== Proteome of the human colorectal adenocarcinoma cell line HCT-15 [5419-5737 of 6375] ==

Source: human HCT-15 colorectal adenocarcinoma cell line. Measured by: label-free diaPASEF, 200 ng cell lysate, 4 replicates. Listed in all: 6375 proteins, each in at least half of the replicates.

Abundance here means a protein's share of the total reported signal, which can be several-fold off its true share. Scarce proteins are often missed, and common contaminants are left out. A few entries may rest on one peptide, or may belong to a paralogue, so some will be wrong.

5419. CSNK1E [P49674] — 5.9 ppm, detected in 3 of 4
5420. VAMP5 [O95183] — 5.9 ppm
5421. COG3 [Q96JB2] — 5.9 ppm
5422. MTMR2 [Q13614] — 5.9 ppm
5423. SERPINA10 [Q9UK55] — 5.9 ppm, detected in 3 of 4
5424. CAMSAP3 [Q9P1Y5] — 5.9 ppm
5425. RAB43 [Q86YS6] — 5.9 ppm
5426. SLC27A2 [O14975] — 5.9 ppm, detected in 3 of 4
5427. EXOC6B [Q9Y2D4] — 5.9 ppm
5428. EHBP1 [Q8NDI1] — 5.9 ppm
5429. CDK5 [Q00535] — 5.9 ppm
5430. PHF12 [Q96QT6] — 5.9 ppm
5431. OSBPL8 [Q9BZF1] — 5.9 ppm
5432. PPIL4 [Q8WUA2] — 5.9 ppm
5433. AAK1 [A0A096LP25] — 5.9 ppm
5434. ITSN1 [Q15811] — 5.9 ppm, detected in 2 of 4
5435. PLCD3 [Q8N3E9] — 5.9 ppm
5436. SPPL2B [Q8TCT7] — 5.9 ppm
5437. HLA-F [P30511] — 5.9 ppm
5438. IDH3G [P51553] — 5.9 ppm
5439. LRFN3 [Q9BTN0] — 5.9 ppm
5440. TPK1 [Q9H3S4] — 5.9 ppm
5441. SORBS3 [O60504] — 5.9 ppm
5442. ARHGEF16 [Q5VV41] — 5.9 ppm
5443. TMEM192 [Q8IY95] — 5.8 ppm, detected in 3 of 4
5444. SMARCB1 [Q12824] — 5.8 ppm, detected in 3 of 4
5445. TBL2 [Q9Y4P3] — 5.8 ppm
5446. XAB2 [Q9HCS7] — 5.8 ppm
5447. SUSD2 [Q9UGT4] — 5.8 ppm
5448. DNAH10 [Q8IVF4] — 5.8 ppm, detected in 3 of 4
5449. ALDH5A1 [P51649] — 5.8 ppm
5450. CLCN3 [P51790] — 5.8 ppm
5451. SEMA4D [Q92854] — 5.8 ppm
5452. TRMT44 [Q8IYL2] — 5.8 ppm
5453. KCNK6 [Q9Y257] — 5.8 ppm
5454. NIPSNAP3A [Q9UFN0] — 5.8 ppm, detected in 3 of 4
5455. CSTF1 [Q05048] — 5.8 ppm
5456. FUT10 [Q6P4F1] — 5.8 ppm
5457. MARF1 [Q9Y4F3] — 5.8 ppm
5458. PTGR1 [Q14914] — 5.8 ppm, detected in 3 of 4
5459. WDR48 [Q8TAF3] — 5.8 ppm
5460. NOL12 [Q9UGY1] — 5.8 ppm
5461. ZNF587B [E7ETH6] — 5.8 ppm
5462. IRF6 [O14896] — 5.8 ppm
5463. TSEN54 [Q7Z6J9] — 5.7 ppm
5464. ARSA [P15289] — 5.7 ppm
5465. SLC12A9 [Q9BXP2] — 5.7 ppm
5466. STAU2 [Q9NUL3] — 5.7 ppm
5467. PAGE4 [O60829] — 5.7 ppm
5468. TWF2 [Q6IBS0] — 5.7 ppm
5469. TMEM242 [Q9NWH2] — 5.7 ppm
5470. TANC2 [Q9HCD6] — 5.7 ppm
5471. OVOS2 [Q6IE36] — 5.7 ppm, detected in 2 of 4
5472. EXOC2 [Q96KP1] — 5.7 ppm
5473. RTF2 [Q9BY42] — 5.7 ppm
5474. MON2 [Q7Z3U7] — 5.7 ppm
5475. GMPR [P36959] — 5.7 ppm
5476. CENPV [Q7Z7K6] — 5.7 ppm
5477. DDX49 [Q9Y6V7] — 5.7 ppm
5478. ATP1A3 [P13637] — 5.7 ppm
5479. NF2 [P35240] — 5.7 ppm
5480. EPHX2 [P34913] — 5.7 ppm, detected in 3 of 4
5481. PPWD1 [Q96BP3] — 5.7 ppm
5482. RUNDC1 [Q96C34] — 5.7 ppm
5483. AATK [Q6ZMQ8] — 5.7 ppm
5484. TRERF1 [Q96PN7] — 5.6 ppm
5485. LRSAM1 [Q6UWE0] — 5.6 ppm
5486. EEF1A2 [Q05639] — 5.6 ppm
5487. NUP160 [Q12769] — 5.6 ppm, detected in 3 of 4
5488. FEZ2 [Q9UHY8] — 5.6 ppm
5489. PAK4 [O96013] — 5.6 ppm, detected in 3 of 4
5490. UIMC1 [Q96RL1] — 5.6 ppm
5491. ARHGAP8 [P85298] — 5.6 ppm, detected in 3 of 4
5492. PIK3R2 [O00459] — 5.6 ppm
5493. CDK8 [P49336] — 5.6 ppm
5494. ZNF688 [P0C7X2] — 5.6 ppm
5495. PDPR [Q8NCN5] — 5.6 ppm
5496. ZW10 [O43264] — 5.6 ppm
5497. ACAP3 [Q96P50] — 5.6 ppm, detected in 3 of 4
5498. RBM47 [A0AV96] — 5.6 ppm
5499. PRPSAP2 [O60256] — 5.6 ppm
5500. RCC1L [Q96I51] — 5.6 ppm, detected in 3 of 4
5501. TMED2 [Q15363] — 5.6 ppm
5502. SCML2 [Q9UQR0] — 5.6 ppm
5503. TJP3 [O95049] — 5.6 ppm
5504. MBTPS1 [Q14703] — 5.5 ppm
5505. EIF2B5 [Q13144] — 5.5 ppm
5506. ZMIZ2 [Q8NF64] — 5.5 ppm, detected in 3 of 4
5507. SLC35B2 [Q8TB61] — 5.5 ppm, detected in 3 of 4
5508. LRRC8A [Q8IWT6] — 5.5 ppm
5509. HSPA2 [P54652] — 5.5 ppm
5510. PRPSAP1 [Q14558] — 5.5 ppm
5511. RDM1 [Q8NG50] — 5.5 ppm, detected in 3 of 4
5512. TBCD [Q9BTW9] — 5.5 ppm
5513. MACF1 [Q9UPN3] — 5.5 ppm
5514. CYTH1 [Q15438] — 5.5 ppm
5515. MTFMT [Q96DP5] — 5.5 ppm
5516. VPS11 [Q9H270] — 5.5 ppm, detected in 3 of 4
5517. TRMT6 [Q9UJA5] — 5.5 ppm
5518. LTO1 [Q8WV07] — 5.5 ppm
5519. TOR2A [Q5JU69] — 5.5 ppm
5520. NEK7 [Q8TDX7] — 5.5 ppm
5521. SGPL1 [O95470] — 5.5 ppm, detected in 3 of 4
5522. IQGAP2 [Q13576] — 5.5 ppm, detected in 3 of 4
5523. UXS1 [Q8NBZ7] — 5.5 ppm
5524. PJA1 [Q8NG27] — 5.5 ppm, detected in 3 of 4
5525. RIOX2 [Q8IUF8] — 5.5 ppm
5526. CCDC167 [Q9P0B6] — 5.5 ppm
5527. ACTR10 [Q9NZ32] — 5.5 ppm
5528. BAG5 [Q9UL15] — 5.5 ppm
5529. SUPT5H [O00267] — 5.4 ppm
5530. STK10 [O94804] — 5.4 ppm
5531. B3GLCT [Q6Y288] — 5.4 ppm
5532. SMDT1 [Q9H4I9] — 5.4 ppm
5533. AGTRAP [Q6RW13] — 5.4 ppm
5534. SUGP2 [Q8IX01] — 5.4 ppm
5535. SRPK3 [Q9UPE1] — 5.4 ppm, detected in 2 of 4
5536. CFAP45 [Q9UL16] — 5.4 ppm, detected in 2 of 4
5537. ANO1 [Q5XXA6] — 5.4 ppm
5538. TMEM63C [Q9P1W3] — 5.4 ppm, detected in 2 of 4
5539. SEC61A1 [P61619] — 5.4 ppm, detected in 3 of 4
5540. WDR72 [A0A087WTC3] — 5.4 ppm
5541. RFX5 [P48382] — 5.4 ppm
5542. RIC8A [Q9NPQ8] — 5.4 ppm
5543. MCL1 [Q07820] — 5.4 ppm
5544. HYAL2 [Q12891] — 5.4 ppm
5545. TMEM160 [Q9NX00] — 5.4 ppm, detected in 2 of 4
5546. SCAND1 [P57086] — 5.4 ppm
5547. LCP2 [Q13094] — 5.4 ppm, detected in 2 of 4
5548. MYORG [Q6NSJ0] — 5.4 ppm, detected in 3 of 4
5549. FBLIM1 [Q8WUP2] — 5.4 ppm
5550. SMPD4 [Q9NXE4] — 5.3 ppm
5551. GLT8D1 [Q68CQ7] — 5.3 ppm
5552. TMEM63A [O94886] — 5.3 ppm
5553. TMEM214 [Q6NUQ4] — 5.3 ppm
5554. CDC20 [Q12834] — 5.3 ppm
5555. NUDT8 [Q8WV74] — 5.3 ppm
5556. D2HGDH [Q8N465] — 5.3 ppm, detected in 3 of 4
5557. ZNF74 [Q16587] — 5.3 ppm
5558. CTSH [P09668] — 5.3 ppm
5559. ERAP1 [Q9NZ08] — 5.3 ppm
5560. NMRAL1 [Q9HBL8] — 5.3 ppm
5561. NME6 [O75414] — 5.3 ppm
5562. MFAP3L [O75121] — 5.3 ppm
5563. SATB2 [Q9UPW6] — 5.3 ppm, detected in 3 of 4
5564. RPS6KA1 [Q15418] — 5.3 ppm, detected in 3 of 4
5565. DNAJC10 [Q8IXB1] — 5.3 ppm
5566. WFS1 [O76024] — 5.3 ppm
5567. BTC [P35070] — 5.3 ppm
5568. MKLN1 [Q9UL63] — 5.3 ppm
5569. MAIP1 [Q8WWC4] — 5.2 ppm
5570. NUP85 [Q9BW27] — 5.2 ppm
5571. GTPBP10 [A4D1E9] — 5.2 ppm
5572. FGFR1 [P11362] — 5.2 ppm
5573. IDS [P22304] — 5.2 ppm
5574. MGAT1 [P26572] — 5.2 ppm, detected in 3 of 4
5575. HSD17B7 [P56937] — 5.2 ppm
5576. BRCA1 [P38398] — 5.2 ppm
5577. GORAB [Q5T7V8] — 5.2 ppm
5578. RAD51C [O43502] — 5.2 ppm
5579. RAPGEF6 [Q8TEU7] — 5.2 ppm
5580. CNTRL [Q7Z7A1] — 5.2 ppm
5581. SOAT1 [P35610] — 5.2 ppm
5582. SIDT2 [Q8NBJ9] — 5.2 ppm
5583. PARD6B [Q9BYG5] — 5.2 ppm
5584. MYRF [Q9Y2G1] — 5.2 ppm
5585. SH3RF1 [Q7Z6J0] — 5.2 ppm
5586. NAB1 [Q13506] — 5.2 ppm
5587. CLDN12 [P56749] — 5.2 ppm
5588. TBRG4 [Q969Z0] — 5.2 ppm
5589. CEP112 [Q8N8E3] — 5.1 ppm
5590. ATP13A3 [Q9H7F0] — 5.1 ppm
5591. MAP3K4 [Q9Y6R4] — 5.1 ppm, detected in 3 of 4
5592. EMC2 [Q15006] — 5.1 ppm
5593. GSK3A [P49840] — 5.1 ppm
5594. PPP1R21 [Q6ZMI0] — 5.1 ppm, detected in 3 of 4
5595. TMCO1 [Q9UM00] — 5.1 ppm, detected in 3 of 4
5596. TMT1B [Q6UX53] — 5.1 ppm
5597. GSTZ1 [O43708] — 5.1 ppm
5598. RTCA [O00442] — 5.1 ppm
5599. PMAIP1 [Q13794] — 5.1 ppm
5600. MGAM2 [Q2M2H8] — 5.1 ppm, detected in 2 of 4
5601. IRF9 [Q00978] — 5.1 ppm
5602. RHOT1 [Q8IXI2] — 5.1 ppm
5603. SPTLC1 [O15269] — 5.1 ppm
5604. MTERF4 [Q7Z6M4] — 5.1 ppm, detected in 3 of 4
5605. OSGEP [Q9NPF4] — 5.1 ppm, detected in 3 of 4
5606. NDUFA11 [Q86Y39] — 5.1 ppm
5607. LRG1 [P02750] — 5.1 ppm, detected in 3 of 4
5608. CAPN5 [O15484] — 5.1 ppm, detected in 3 of 4
5609. AUH [Q13825] — 5.1 ppm, detected in 2 of 4
5610. TIMP2 [P16035] — 5.1 ppm
5611. DTNB [O60941] — 5.1 ppm
5612. ARHGDIB [P52566] — 5.1 ppm, detected in 3 of 4
5613. AKNA [Q7Z591] — 5.1 ppm
5614. CHTOP [Q9Y3Y2] — 5 ppm
5615. EML3 [Q32P44] — 5 ppm, detected in 3 of 4
5616. NARF [Q9UHQ1] — 5 ppm
5617. CC2D1B [Q5T0F9] — 5 ppm
5618. TASOR [Q9UK61] — 5 ppm
5619. RETREG3 [Q86VR2] — 5 ppm
5620. WDFY1 [Q8IWB7] — 5 ppm
5621. TMEM11 [P17152] — 5 ppm
5622. CDK16 [Q00536] — 5 ppm
5623. INPP1 [P49441] — 5 ppm, detected in 3 of 4
5624. ITM2C [Q9NQX7] — 5 ppm
5625. HELLS [Q9NRZ9] — 5 ppm
5626. HSPA12A [O43301] — 5 ppm
5627. NEK3 [P51956] — 5 ppm
5628. CTCF [P49711] — 5 ppm
5629. PRKD2 [Q9BZL6] — 5 ppm
5630. TMEM219 [Q86XT9] — 5 ppm
5631. GDE1 [Q9NZC3] — 5 ppm
5632. UST [Q9Y2C2] — 5 ppm
5633. LCP1 [P13796] — 5 ppm
5634. PLEKHA1 [Q9HB21] — 5 ppm, detected in 3 of 4
5635. ALDH1A1 [P00352] — 5 ppm, detected in 2 of 4
5636. TUBGCP3 [Q96CW5] — 5 ppm
5637. CUL5 [Q93034] — 4.9 ppm
5638. INTS3 [Q68E01] — 4.9 ppm, detected in 2 of 4
5639. DCTN4 [Q9UJW0] — 4.9 ppm
5640. ARHGAP26 [Q9UNA1] — 4.9 ppm, detected in 3 of 4
5641. RUSC1 [Q9BVN2] — 4.9 ppm
5642. ATP9B [O43861] — 4.9 ppm, detected in 3 of 4
5643. SLC38A1 [Q9H2H9] — 4.9 ppm
5644. TTMP [Q5BVD1] — 4.9 ppm
5645. PLD2 [O14939] — 4.9 ppm
5646. STX5 [Q13190] — 4.9 ppm, detected in 2 of 4
5647. FRRS1 [Q6ZNA5] — 4.9 ppm, detected in 3 of 4
5648. RAB3IP [Q96QF0] — 4.9 ppm
5649. PIPSL [A2A3N6] — 4.9 ppm
5650. PEX3 [P56589] — 4.9 ppm, detected in 3 of 4
5651. THNSL1 [Q8IYQ7] — 4.9 ppm, detected in 3 of 4
5652. ZNF592 [Q92610] — 4.9 ppm, detected in 3 of 4
5653. MIDEAS [Q6PJG2] — 4.9 ppm
5654. DERL1 [Q9BUN8] — 4.9 ppm, detected in 3 of 4
5655. NRIP1 [P48552] — 4.9 ppm
5656. POLR2G [P62487] — 4.9 ppm
5657. MED13 [Q9UHV7] — 4.9 ppm
5658. MGLL [Q99685] — 4.9 ppm
5659. MACO1 [Q8N5G2] — 4.9 ppm
5660. PLCD1 [P51178] — 4.9 ppm
5661. NME3 [Q13232] — 4.9 ppm
5662. NLE1 [Q9NVX2] — 4.9 ppm
5663. TCTN3 [Q6NUS6] — 4.9 ppm
5664. PET117 [Q6UWS5] — 4.8 ppm
5665. HYI [Q5T013] — 4.8 ppm
5666. XYLT2 [Q9H1B5] — 4.8 ppm
5667. CTPS2 [Q9NRF8] — 4.8 ppm
5668. TRIM5 [Q9C035] — 4.8 ppm
5669. MBOAT7 [Q96N66] — 4.8 ppm, detected in 3 of 4
5670. PARS2 [Q7L3T8] — 4.8 ppm
5671. ABHD17C [Q6PCB6] — 4.8 ppm, detected in 3 of 4
5672. SEMA4C [Q9C0C4] — 4.8 ppm, detected in 3 of 4
5673. RBM28 [Q9NW13] — 4.8 ppm
5674. ABRAXAS2 [Q15018] — 4.8 ppm
5675. PLPP6 [Q8IY26] — 4.8 ppm, detected in 3 of 4
5676. AURKB [Q96GD4] — 4.8 ppm
5677. PIGH [Q14442] — 4.8 ppm, detected in 3 of 4
5678. FAAH [O00519] — 4.8 ppm
5679. EXOG [Q9Y2C4] — 4.8 ppm
5680. GALNT3 [Q14435] — 4.8 ppm
5681. MTFR2 [Q6P444] — 4.8 ppm
5682. NECTIN4 [Q96NY8] — 4.8 ppm
5683. WEE1 [P30291] — 4.8 ppm, detected in 2 of 4
5684. PAAF1 [Q9BRP4] — 4.8 ppm
5685. STS [P08842] — 4.7 ppm, detected in 3 of 4
5686. WDR43 [Q15061] — 4.7 ppm, detected in 2 of 4
5687. IRF1 [P10914] — 4.7 ppm, detected in 3 of 4
5688. GRK6 [P43250] — 4.7 ppm, detected in 3 of 4
5689. SPTLC2 [O15270] — 4.7 ppm
5690. RNF6 [Q9Y252] — 4.7 ppm
5691. HBS1L [Q9Y450] — 4.7 ppm
5692. EBP [Q15125] — 4.7 ppm, detected in 3 of 4
5693. ACOX3 [O15254] — 4.7 ppm
5694. USP54 [Q70EL1] — 4.7 ppm
5695. NXF1 [Q9UBU9] — 4.7 ppm
5696. STXBP1 [P61764] — 4.7 ppm
5697. ARMCX3 [Q9UH62] — 4.6 ppm
5698. ACACA [Q13085] — 4.6 ppm
5699. ACAD8 [Q9UKU7] — 4.6 ppm, detected in 3 of 4
5700. CDIPT [O14735] — 4.6 ppm
5701. TRIM26 [Q12899] — 4.6 ppm
5702. SEPTIN1 [Q8WYJ6] — 4.6 ppm, detected in 2 of 4
5703. TUT7 [Q5VYS8] — 4.6 ppm
5704. CELSR2 [Q9HCU4] — 4.6 ppm
5705. SLC2A13 [Q96QE2] — 4.6 ppm, detected in 3 of 4
5706. NAA25 [Q14CX7] — 4.6 ppm
5707. TEPSIN [Q96N21] — 4.6 ppm
5708. MARVELD2 [Q8N4S9] — 4.6 ppm
5709. SURF1 [Q15526] — 4.6 ppm, detected in 3 of 4
5710. NUDT12 [Q9BQG2] — 4.6 ppm
5711. UAP1 [Q16222] — 4.6 ppm
5712. PMM1 [Q92871] — 4.6 ppm
5713. ARMC1 [Q9NVT9] — 4.6 ppm
5714. AGO2 [Q9UKV8] — 4.6 ppm, detected in 3 of 4
5715. KIF2A [O00139] — 4.6 ppm, detected in 3 of 4
5716. C5orf63 [A6NC05] — 4.6 ppm, detected in 3 of 4
5717. EEFSEC [P57772] — 4.6 ppm, detected in 3 of 4
5718. TIGAR [Q9NQ88] — 4.6 ppm
5719. CIAO3 [Q9H6Q4] — 4.6 ppm, detected in 3 of 4
5720. TMEM181 [Q9P2C4] — 4.5 ppm
5721. CAMKK2 [Q96RR4] — 4.5 ppm
5722. ANAPC1 [Q9H1A4] — 4.5 ppm
5723. PLCB4 [Q15147] — 4.5 ppm, detected in 3 of 4
5724. BCAS1 [O75363] — 4.5 ppm
5725. GALNT12 [Q8IXK2] — 4.5 ppm
5726. FAM110C [Q1W6H9] — 4.5 ppm
5727. USP28 [Q96RU2] — 4.5 ppm
5728. RPP30 [P78346] — 4.5 ppm
5729. PHLDB3 [Q6NSJ2] — 4.5 ppm, detected in 3 of 4
5730. CDK5RAP1 [Q96SZ6] — 4.5 ppm, detected in 3 of 4
5731. PPM1H [Q9ULR3] — 4.5 ppm, detected in 3 of 4
5732. R3HCC1L [Q7Z5L2] — 4.5 ppm
5733. HDAC4 [P56524] — 4.5 ppm
5734. TMEM154 [Q6P9G4] — 4.5 ppm, detected in 2 of 4
5735. GAN [Q9H2C0] — 4.5 ppm
5736. TIMM17A [Q99595] — 4.5 ppm
5737. SIRT6 [Q8N6T7] — 4.5 ppm